Drosophila melanogaster Rtnl1, Reticulon-like protein

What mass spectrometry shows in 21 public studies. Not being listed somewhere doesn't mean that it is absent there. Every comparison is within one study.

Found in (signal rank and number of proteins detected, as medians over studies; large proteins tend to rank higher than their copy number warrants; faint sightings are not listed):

• trachea | #46 of 700 (1 study)
• head | #180 of 5300 (3 studies, 100 to 230)
• larva | #190 of 5100 (2 studies, 170 to 220)
• flight muscle | #140 of 2200 (1 study)
• prepupa | #240 of 6900 (1 study)
• midgut | #130 of 1400 (3 studies, 86 to 930)
• testis | #270 of 5700 (1 study)
• female reproductive tract | #180 of 1700 (1 study)
• whole body | #310 of 3100 (3 studies, 140 to 450)
• S2R+ cells | #420 of 4200 (1 study)
• embryo | #440 of 1600 (1 study)
• male accessory gland | #550 of 1500 (1 study)

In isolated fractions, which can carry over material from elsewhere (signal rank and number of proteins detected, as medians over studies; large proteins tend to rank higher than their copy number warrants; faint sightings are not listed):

• S2 cells, lipid droplets | #130 of 4100 (1 study)
• brain, mitochondria | #180 of 2000 (1 study)
• L2-4 cells, membranes | #800 of 3900 (1 study)
• L2-4 cells, soluble nuclear extract | #1100 of 3800 (1 study)

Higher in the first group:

• salm knockdown vs wild type, in indirect flight muscles of adult Drosophila melanogaster: 2.3× (n=2)

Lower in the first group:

• P. entomophila infection (16 h) vs uninfected, in dissected guts of adult female Drosophila melanogaster: 2.5× (n=5)

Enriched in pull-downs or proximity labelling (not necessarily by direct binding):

• Golgi Mgat2-TurboID vs lacZ without TurboID, in NeutrAvidin pull-downs of biotinylated proteins from fat body of non-ablated Drosophila melanogaster larvae, sampled at the 6 h time point: 3.5× (n=3)

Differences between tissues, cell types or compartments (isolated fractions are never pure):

• jump muscle vs flight muscle, in Drosophila melanogaster: 2.9× higher (n=2)